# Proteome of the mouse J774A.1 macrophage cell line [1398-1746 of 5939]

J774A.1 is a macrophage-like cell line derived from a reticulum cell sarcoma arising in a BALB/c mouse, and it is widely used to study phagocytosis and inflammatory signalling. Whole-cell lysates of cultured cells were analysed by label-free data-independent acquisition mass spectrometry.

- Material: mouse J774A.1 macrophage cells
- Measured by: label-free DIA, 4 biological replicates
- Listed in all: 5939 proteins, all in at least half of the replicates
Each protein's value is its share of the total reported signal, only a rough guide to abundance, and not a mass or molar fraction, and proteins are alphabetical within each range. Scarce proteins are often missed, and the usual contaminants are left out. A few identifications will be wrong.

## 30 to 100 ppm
Protein AATF (Aatf); 3-ketoacyl-CoA thiolase, mitochondrial (Acaa2); Short/branched chain specific acyl-CoA dehydrogenase, mitochondrial (Acadsb); Very long-chain specific acyl-CoA dehydrogenase, mitochondrial (Acadvl); Alpha-actinin-1 (Actn1); Disintegrin and metalloproteinase domain-containing protein 15 (Adam15); Disintegrin and metalloproteinase domain-containing protein 8 (Adam8); Disintegrin and metalloproteinase domain-containing protein 9 (Adam9); Activity-dependent neuroprotector homeobox protein (Adnp).
Arf-GAP domain and FG repeat-containing protein 1 (Agfg1); 1-acyl-sn-glycerol-3-phosphate acyltransferase epsilon (Agpat5); Aflatoxin B1 aldehyde reductase member 2 (Akr7a2); AMP deaminase 2 (Ampd2); Annexin A6 (Anxa6); AP-2 complex subunit alpha-1 (Ap2a1); RNA helicase aquarius (Aqr); ADP-ribosylation factor 4 (Arf4); Armadillo repeat-containing protein 1 (Armc1).
ATPase family AAA domain-containing protein 3A (Atad3a); Atlastin-2 (Atl2); Sodium/potassium-transporting ATPase subunit alpha-3 (Atp1a3); Plasma membrane calcium-transporting ATPase 1 (Atp2b1); Beta-1,4 N-acetylgalactosaminyltransferase 1 (B4galnt1); Large proline-rich protein BAG6 (Bag6); Apoptosis regulator BAX (Bax); Bromodomain adjacent to zinc finger domain protein 1A (Baz1a); B-cell receptor-associated protein 29 (Bcap29).
Bcl-2-like protein 1 (Bcl2l1); Bleomycin hydrolase (Blmh); 3'(2'),5'-bisphosphate nucleotidase 1 (Bpnt1); Tyrosine-protein kinase BTK (Btk); Bystin (Bysl); C3a anaphylatoxin chemotactic receptor (C3ar1); Cell adhesion molecule 1 (Cadm1); Calcium/calmodulin-dependent protein kinase type II subunit delta (Camk2d); Caspase-1 (Casp1).
Coiled-coil domain-containing protein 9 (Ccdc9); Parafibromin (Cdc73); Borealin (Cdca8); CDP-diacylglycerol--inositol 3-phosphatidyltransferase (Cdipt); Cyclin-dependent kinase 2 (Cdk2); Cyclin-dependent kinase 4 (Cdk4); Chromatin assembly factor 1 subunit B (Chaf1b); Chromatin accessibility complex protein 1 (Chrac1); Anamorsin (Ciapin1).
Cytoskeleton-associated protein 4 (Ckap4); Chloride channel CLIC-like protein 1 (Clcc1); Clathrin interactor 1 (Clint1); Methylosome subunit pICln (Clns1a); ATP-dependent Clp protease proteolytic subunit, mitochondrial (Clpp); Putative lipid scramblase CLPTM1 (Clptm1); Clathrin light chain B (Cltb); Clustered mitochondria protein homolog (Cluh); N-acylneuraminate cytidylyltransferase (Cmas).
2',3'-cyclic-nucleotide 3'-phosphodiesterase (Cnp); Catechol O-methyltransferase domain-containing protein 1 (Comtd1); COP9 signalosome complex subunit 3 (Cops3); COP9 signalosome complex subunit 4 (Cops4); COP9 signalosome complex subunit 8 (Cops8); Coatomer subunit zeta-1 (Copz1); Protein disulfide isomerase Creld2 (Creld2); Crooked neck-like protein 1 (Crnkl1); Cleavage stimulation factor subunit 1 (Cstf1).
Cullin-1 (Cul1); NADH-cytochrome b5 reductase 1 (Cyb5r1); NADPH oxidase 2 (Cybb); Cytochrome b-245 chaperone 1 (Cybc1); DDB1- and CUL4-associated factor 13 (Dcaf13); DDRGK domain-containing protein 1 (Ddrgk1); ATP-dependent RNA helicase DDX19A (Ddx19a); ATP-dependent RNA helicase DDX42 (Ddx42); Probable ATP-dependent RNA helicase DDX46 (Ddx46).
Probable ATP-dependent RNA helicase DDX56 (Ddx56); Density-regulated protein (Denr); Dehydrogenase/reductase SDR family member 4 (Dhrs4); Dehydrogenase/reductase SDR family member 7B (Dhrs7b); DnaJ homolog subfamily B member 1 (Dnajb1); DnaJ homolog subfamily C member 9 (Dnajc9); Dynamin-1 (Dnm1/Dnm2/Dnm3); Dynamin-2 (Dnm2); Aspartyl aminopeptidase (Dnpep).
Dedicator of cytokinesis protein 10 (Dock10); Dedicator of cytokinesis protein 8 (Dock8); Dolichol-phosphate mannosyltransferase subunit 1 (Dpm1); Cytoplasmic dynein 1 intermediate chain 2 (Dync1i2); Early endosome antigen 1 (Eea1); Eukaryotic translation elongation factor 1 epsilon-1 (Eef1e1); EH domain-containing protein 3 (Ehd3/Ehd1); Eukaryotic translation initiation factor 1A, X-chromosomal (Eif1ax); Interferon-induced, double-stranded RNA-activated protein kinase (Eif2ak2).
Eukaryotic translation initiation factor 3 subunit J-A (Eif3j1/Eif3j2); Engulfment and cell motility protein 1 (Elmo1); Elongin-A (Eloa); Elongin-B (Elob); ER membrane protein complex subunit 10 (Emc10); ER membrane protein complex subunit 4 (Emc4); ER membrane protein complex subunit 6 (Emc6); Ribosomal RNA small subunit methyltransferase NEP1 (Emg1); Transcription and mRNA export factor ENY2 (Eny2).
Endoplasmic reticulum aminopeptidase 1 (Erap1); ERO1-like protein alpha (Ero1a); Protein EVI2B (Evi2b); Exosome complex component RRP43 (Exosc8); Exosome complex component RRP45 (Exosc9); Acyl-CoA (8-3)-desaturase (Fads1); Protein FAM136A (Fam136a); Protein FAM50A (Fam50a); Protein FAM98B (Fam98b).
High affinity immunoglobulin gamma Fc receptor I (Fcgr1); NADPH:adrenodoxin oxidoreductase, mitochondrial (Fdxr); Pre-mRNA 3'-end-processing factor FIP1 (Fip1l1); Mitochondrial fission 1 protein (Fis1); Protein flightless-1 homolog (Flii); Protein FRG1 (Frg1); FYN-binding protein 1 (Fyb1); Galactokinase (Galk1); Polypeptide N-acetylgalactosaminyltransferase 2 (Galnt2).
Transcriptional repressor p66 alpha (Gatad2a); 2-amino-3-ketobutyrate coenzyme A ligase, mitochondrial (Gcat); Glutamate--cysteine ligase catalytic subunit (Gclc); Glial fibrillary acidic protein (Gfap/Krt8/Vim/…); GDP-L-fucose synthase (Gfus); Growth hormone-inducible transmembrane protein (Ghitm); Alpha-galactosidase A (Gla); Glyoxalase domain-containing protein 4 (Glod4); Cytokine-like nuclear factor N-PAC (Glyr1).
Guanine nucleotide-binding protein-like 3 (Gnl3); Golgi integral membrane protein 4 (Golim4); GPI-anchor transamidase component GPAA1 (Gpaa1); Glycerol-3-phosphate dehydrogenase, mitochondrial (Gpd2); Glutathione peroxidase 1 (Gpx1); Phospholipid hydroperoxide glutathione peroxidase GPX4 (Gpx4); Beta-adrenergic receptor kinase 1 (Grk2); G protein-coupled receptor kinase 3 (Grk3/Grk2); General transcription factor IIF subunit 1 (Gtf2f1).
General transcription factor II-I (Gtf2i); Histone deacetylase 1 (Hdac1); Protein HEXIM1 (Hexim1); Huntingtin-interacting protein 1 (Hip1); Hexokinase-2 (Hk2); High mobility group protein B3 (Hmgb3); Heterogeneous nuclear ribonucleoprotein D-like (Hnrnpdl); Heterogeneous nuclear ribonucleoprotein U-like protein 1 (Hnrnpul1); Hsp70-binding protein 1 (Hspbp1).
Protein HTATIP2 (Htatip2); Importin-5 (Ipo5); Inositol 1,4,5-triphosphate receptor associated 2 (Irag2); IST1 homolog (Ist1); Integrin alpha-6 (Itga6); Inosine triphosphate pyrophosphatase (Itpa); GTPase KRas (Kras); Mitochondrial proton/calcium exchanger protein (Letm1); Endoplasmic reticulum junction formation protein lunapark (Lnpk).
Lysophosphatidylcholine acyltransferase 2 (Lpcat2); Leucine-rich repeat-containing protein 25 (Lrrc25); Lanosterol synthase (Lss); Putative RNA-binding protein Luc7-like 2 (Luc7l2); Acyl-protein thioesterase 2 (Lypla2); Dolichyl-diphosphooligosaccharide--protein glycosyltransferase subunit MAGT1 (Magt1); Microtubule-associated protein 1S (Map1s); Microtubule-associated protein 4 (Map4); Mitogen-activated protein kinase 14 (Mapk14).
MAP kinase-activated protein kinase 2 (Mapkapk2); Myc-associated zinc finger protein (Maz); Enoyl-[acyl-carrier-protein] reductase, mitochondrial (Mecr); Transport and Golgi organization protein 1 homolog (Mia3); Mortality factor 4-like protein 1 (Morf4l1); Mortality factor 4-like protein 2 (Morf4l2); Large ribosomal subunit protein uL13m (Mrpl13); Large ribosomal subunit protein bL17m (Mrpl17); Large ribosomal subunit protein bL21m (Mrpl21).
Large ribosomal subunit protein uL22m (Mrpl22); Large ribosomal subunit protein bL28m (Mrpl28); Large ribosomal subunit protein uL4m (Mrpl4); Large ribosomal subunit protein mL41 (Mrpl41); Large ribosomal subunit protein mL50 (Mrpl50); Large ribosomal subunit protein bL9m (Mrpl9); Small ribosomal subunit protein uS15m (Mrps15); Small ribosomal subunit protein mS27 (Mrps27); Large ribosomal subunit protein mL65 (Mrps30).
Small ribosomal subunit protein mS35 (Mrps35); DNA mismatch repair protein Msh2 (Msh2); DNA mismatch repair protein Msh6 (Msh6); Exosome RNA helicase MTR4 (Mtrex); Unconventional myosin-If (Myo1f); Nucleosome assembly protein 1-like 4 (Nap1l4); Condensin complex subunit 1 (Ncapd2); Nuclear cap-binding protein subunit 1 (Ncbp1); NADH dehydrogenase [ubiquinone] 1 alpha subcomplex subunit 9, mitochondrial (Ndufa9).
NADH dehydrogenase [ubiquinone] iron-sulfur protein 2, mitochondrial (Ndufs2); NADH dehydrogenase [ubiquinone] iron-sulfur protein 5 (Ndufs5); Nuclear factor of activated T-cells, cytoplasmic 2 (Nfatc2); Cysteine desulfurase (Nfs1); Protein Niban 2 (Niban2); Nucleolar complex protein 2 homolog (Noc2l); Nucleolar complex protein 3 homolog (Noc3l); Nucleolar protein 14 (Nop14); Ribosome biogenesis protein NOP53 (Nop53).
Nardilysin (Nrdc); Neuropilin-1 (Nrp1); Nuclear ubiquitous casein and cyclin-dependent kinase substrate 1 (Nucks1); Nuclear pore complex protein Nup107 (Nup107); Nuclear pore membrane glycoprotein 210 (Nup210); Nucleoporin NUP35 (Nup35); Nuclear pore complex protein Nup54 (Nup54); Nuclear pore complex protein Nup88 (Nup88); Platelet-activating factor acetylhydrolase IB subunit beta (Pafah1b1).
Serine/threonine-protein kinase PAK 2 (Pak2); Protein PBDC1 (Pbdc1); Prenylcysteine oxidase 1 (Pcyox1); Sister chromatid cohesion protein PDS5 homolog A (Pds5a); Pyridoxal-dependent decarboxylase domain-containing protein 1 (Pdxdc1); Proline-, glutamic acid- and leucine-rich protein 1 (Pelp1); ATP-dependent 6-phosphofructokinase, platelet type (Pfkp); Phosphoglucomutase-1 (Pgm1); GPI-anchor transamidase (Pigk).
Peptidyl-prolyl cis-trans isomerase NIMA-interacting 4 (Pin4); Phosphatidylinositol transfer protein alpha isoform (Pitpna); Lysosomal phospholipase A and acyltransferase (Pla2g15); Urokinase plasminogen activator surface receptor (Plaur); 1-phosphatidylinositol 4,5-bisphosphate phosphodiesterase gamma-2 (Plcg2); 5'-3' exonuclease PLD3 (Pld3); Plasminogen receptor (KT) (Plgrkt); Multifunctional procollagen lysine hydroxylase and glycosyltransferase LH3 (Plod3); Pleiotropic regulator 1 (Plrg1).
Mitochondrial-processing peptidase subunit beta (Pmpcb); DNA polymerase epsilon subunit 3 (Pole3); DNA-directed RNA polymerases I and III subunit RPAC1 (Polr1c); DNA-directed RNA polymerase II subunit RPB1 (Polr2a); DNA-directed RNA polymerase II subunit RPB2 (Polr2b); Peptidyl-prolyl cis-trans isomerase D (Ppid); Peptidyl-prolyl cis-trans isomerase-like 1 (Ppil1); Serine/threonine-protein phosphatase PP1-alpha catalytic subunit (Ppp1ca/Ppp1cb/Ppp1cc); Protein phosphatase 1 regulatory subunit 14B (Ppp1r14b).
Protein phosphatase 1 regulatory subunit 7 (Ppp1r7); Serine/threonine-protein phosphatase 4 catalytic subunit (Ppp4c); Serine/threonine-protein phosphatase 5 (Ppp5c); U4/U6 small nuclear ribonucleoprotein Prp4 (Prpf4); Ribose-phosphate pyrophosphokinase 1 (Prps1); Protein PRRC2A (Prrc2a); Proteasome subunit beta type-5 (Psmb5); Proteasome subunit beta type-9 (Psmb9); 26S proteasome non-ATPase regulatory subunit 5 (Psmd5).
26S proteasome non-ATPase regulatory subunit 7 (Psmd7); Proteasome inhibitor PI31 subunit (Psmf1); Proteasome assembly chaperone 1 (Psmg1); Small ribosomal subunit protein mS39 (Ptcd3); Prostaglandin reductase 1 (Ptgr1); Parathymosin (Ptms); Serine/threonine-protein phosphatase 2A activator (Ptpa); Tyrosine-protein phosphatase non-receptor type 7 (Ptpn7); Pumilio homolog 3 (Pum3).
Transcriptional activator protein Pur-alpha (Pura); Periodic tryptophan protein 2 homolog (Pwp2); Apoptosis-associated speck-like protein containing a CARD (Pycard); Pyrroline-5-carboxylate reductase 3 (Pycr3); Dihydropteridine reductase (Qdpr); Ras-related protein Rab-31 (Rab31); Guanine nucleotide exchange factor for Rab-3A (Rab3il1); Ran-binding protein 3 (Ranbp3); Splicing factor 45 (Rbm17).
RNA-binding protein 34 (Rbm34); RNA-binding protein 5 (Rbm5); Transcription factor p65 (Rela); Protein RER1 (Rer1); All-trans-retinol 13,14-reductase (Retsat); Replication factor C subunit 2 (Rfc2); Replication factor C subunit 4 (Rfc4); Replication factor C subunit 5 (Rfc5); Regulator of G-protein signaling 10 (Rgs10).
Regulator of G-protein signaling 19 (Rgs19); Replication protein A 70 kDa DNA-binding subunit (Rpa1); Ribosomal protein S6 kinase alpha-3 (Rps6ka3); Ribonucleoside-diphosphate reductase subunit M2 (Rrm2); Phosphatidylinositol-3-phosphatase SAC1 (Sacm1l); U4/U6.U5 tri-snRNP-associated protein 1 (Sart1); Spliceosome associated factor 3, U4/U6 recycling protein (Sart3); Retinoid-inducible serine carboxypeptidase (Scpep1); Protein SEC13 homolog (Sec13).
Protein transport protein Sec61 subunit gamma (Sec61g); Septin-9 (Septin9); Sphingosine-1-phosphate phosphatase 1 (Sgpp1); Serine hydroxymethyltransferase, cytosolic (Shmt1); Paired amphipathic helix protein Sin3a (Sin3a); Superkiller complex protein 8 (Skic8); Mitochondrial dicarboxylate carrier (Slc25a10); Mitochondrial glutamate carrier 1 (Slc25a22); Solute carrier family 2, facilitated glucose transporter member 1 (Slc2a1).
SRA stem-loop-interacting RNA-binding protein, mitochondrial (Slirp); STE20-like serine/threonine-protein kinase (Slk); SWI/SNF complex subunit SMARCC2 (Smarcc2); SWI/SNF-related matrix-associated actin-dependent regulator of chromatin subfamily E member 1 (Smarce1); WD40 repeat-containing protein SMU1 (Smu1); U5 small nuclear ribonucleoprotein 40 kDa protein (Snrnp40); Sorting nexin-17 (Snx17); Sp110 nuclear body protein (Sp110); 28S rRNA (uridine-N(3))-methyltransferase (Spout1).
Sorcin (Sri); Signal recognition particle subunit SRP54 (Srp54); Signal recognition particle receptor subunit alpha (Srpra); Signal recognition particle receptor subunit beta (Srprb); Serine/threonine-protein kinase 10 (Stk10); E3 ubiquitin-protein ligase CHIP (Stub1); Syntaxin-binding protein 2 (Stxbp2); Protein SGT1 homolog (Sugt1); Formylglycine-generating enzyme (Sumf1).
SUN domain-containing protein 2 (Sun2); Polycomb protein Suz12 (Suz12); Transducin beta-like protein 3 (Tbl3); Transcription factor A, mitochondrial (Tfam); THO complex subunit 1 (Thoc1); THO complex subunit 3 (Thoc3); Mitochondrial import inner membrane translocase subunit Tim13 (Timm13); Mitochondrial import inner membrane translocase subunit Tim17-A (Timm17a); Toll-like receptor 13 (Tlr13).
Transmembrane protein 214 (Tmem214); Tropomodulin-3 (Tmod3); Tumor necrosis factor alpha-induced protein 8-like protein 2 (Tnfaip8l2); Mitochondrial import receptor subunit TOM34 (Tomm34); Mitochondrial import receptor subunit TOM40 homolog (Tomm40); Torsin-3A (Tor3a); Targeting protein for Xklp2 (Tpx2); Translocating chain-associated membrane protein 1 (Tram1); Three-prime repair exonuclease 1 (Trex1).
E3 ubiquitin/ISG15 ligase TRIM25 (Trim25); Translin (Tsn); Ubiquitin-associated protein 2 (Ubap2); Ubiquitin-conjugating enzyme E2 K (Ube2k); Ubiquitin-conjugating enzyme E2 Q1 (Ube2q1); Ubiquitin-conjugating enzyme E2 Z (Ube2z); UBX domain-containing protein 1 (Ubxn1); Ubiquitin-fold modifier-conjugating enzyme 1 (Ufc1); Ubiquitin recognition factor in ER-associated degradation protein 1 (Ufd1).
Ubiquitin-fold modifier 1 (Ufm1); UTP--glucose-1-phosphate uridylyltransferase (Ugp2); Protein unc-93 homolog B1 (Unc93b1); Ubiquitin carboxyl-terminal hydrolase 7 (Usp7); Vesicle-associated membrane protein 3 (Vamp3/Vamp2); Vinculin (Vcl); Vacuolar protein sorting-associated protein 4B (Vps4b); Exportin-5 (Xpo5); Zinc finger CCCH domain-containing protein 11A (Zc3h11a).
Zinc finger CCCH domain-containing protein 15 (Zc3h15); Zinc finger CCCH domain-containing protein 18 (Zc3h18); Zinc finger CCCH-type antiviral protein 1 (Zc3hav1); Zinc finger CCHC domain-containing protein 8 (Zcchc8); DBIRD complex subunit ZNF326 (Znf326); Zinc finger protein 593 (Znf593); Zinc finger Ran-binding domain-containing protein 2 (Zranb2).